Rattus norvegicus AABR07060872.1 Ig-like domain-containing protein [F1LTN6]

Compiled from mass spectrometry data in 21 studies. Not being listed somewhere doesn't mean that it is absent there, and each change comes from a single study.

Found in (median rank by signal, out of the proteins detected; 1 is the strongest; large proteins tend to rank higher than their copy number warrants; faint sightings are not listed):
• urine  no. 26 of 1900 (1 study)
• intestinal fluid  no. 15 of 480 (1 study)
• blood plasma  no. 19 of 230 (3 studies, 16 to 33)
• blood  no. 180 of 1400 (1 study)
• skin  no. 170 of 780 (1 study)
• cerebrospinal fluid  no. 200 of 990 (1 study)
• heart primordium  no. 540 of 7200 (1 study)
• submandibular gland  no. 560 of 4700 (1 study)
• prostate  no. 510 of 3900 (1 study)
• bronchoalveolar lavage fluid  no. 320 of 1100 (1 study)
• periodontal ligament  no. 250 of 600 (1 study)
• trigeminal ganglion  no. 1100 of 4800 (1 study)
• primitive heart tube  no. 1400 of 7100 (1 study)
• neurointermediate lobe of pituitary  no. 1700 of 7000 (1 study)
• spinal cord  no. 2700 of 6700 (2 studies, 1600 to 3700)

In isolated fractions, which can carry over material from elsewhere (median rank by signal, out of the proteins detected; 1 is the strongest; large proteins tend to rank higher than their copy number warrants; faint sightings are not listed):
• blood plasma, depleted of abundant proteins  no. 60 of 2900 (2 studies, 43 to 77)
• spleen, extracellular matrix extract  no. 67 of 480 (1 study)
• liver, microsomes  no. 340 of 5400 (1 study)

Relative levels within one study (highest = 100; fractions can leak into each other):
• tumor cell spheroids 100, microvascular fragment spheroids 62, angiotumoroids 15

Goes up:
• spinal cord of adult Sprague-Dawley rats; cryoapplication spinal cord injury site vs intact (15 h): 6.4-fold (n=2)

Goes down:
• angiotumoroids of primary rat breast tumor cells co-cultured with adipose-derived microvascular fragments in low-attachment culture vs spheroids of primary rat breast tumor cells grown in low-attachment culture; angiotumoroid (tumor cells plus microvascular fragments) vs tumor cell spheroid: 6.6-fold (n=4)
• angiotumoroids of primary rat breast tumor cells co-cultured with adipose-derived microvascular fragments in low-attachment culture vs spheroids of rat adipose-derived microvascular fragments grown in low-attachment culture; angiotumoroid (tumor cells plus microvascular fragments) vs microvascular fragment spheroid: 3.9-fold (n=4)